Oryza sativa Os09g0502200 (Os09g0502200 protein) [B9G4F0]

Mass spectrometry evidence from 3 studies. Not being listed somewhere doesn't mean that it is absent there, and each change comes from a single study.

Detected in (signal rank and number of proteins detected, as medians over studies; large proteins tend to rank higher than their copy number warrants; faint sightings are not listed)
shoot	rank 2000 of 4300 (1 study)
shoot (Oryza sativa with Rhizoctonia solani)	rank 2000 of 4300 (1 study)
leaf	rank 4200 of 7700 (2 studies, 4100 to 4300)
seed	rank 4000 of 6000 (1 study)